Ozone versus room air in lungs of lean C57BL/6J mice, negative-mode metabolites

Female wild-type C57BL/6J mice breathed 2 ppm ozone or room air for 3 hours, and their lungs were collected 24 hours later after saline perfusion. Extracts were profiled by untargeted negative-mode metabolomics. Ozone is an oxidant air pollutant that injures the airway lining and provokes inflammation.

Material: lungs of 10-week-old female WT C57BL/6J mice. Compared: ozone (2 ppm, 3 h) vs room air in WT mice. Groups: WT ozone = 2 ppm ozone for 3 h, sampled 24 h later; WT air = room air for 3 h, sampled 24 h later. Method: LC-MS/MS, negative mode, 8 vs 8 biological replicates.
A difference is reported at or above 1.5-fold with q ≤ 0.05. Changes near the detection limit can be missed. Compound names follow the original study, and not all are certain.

Of 97 compounds tested, 3 were higher and 5 lower in “WT ozone” than in “WT air”.

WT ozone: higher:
{"name": "p-Cresol sulfate", "fold_change": "5.5-fold"}
{"name": "MG 18:2", "fold_change": "1.8-fold"}
{"name": "DHA", "fold_change": "1.6-fold"}

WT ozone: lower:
{"compound": "S-Lactoylglutathione", "fold_change": "3-fold"}
{"compound": "Maltopentaose", "fold_change": "2-fold"}
{"compound": "3'-AMP", "fold_change": "2-fold"}
{"compound": "Equol sulfate", "fold_change": "1.9-fold"}
{"compound": "LPI 16:0", "fold_change": "1.6-fold"}

p-Cresol sulfate, a host conjugate of a gut-bacterial product of tyrosine, rises 5.5-fold and probably reflects a change in what reaches the lung from the blood. S-Lactoylglutathione, an intermediate of the glutathione-dependent glyoxalase pathway that detoxifies methylglyoxal, falls 3-fold.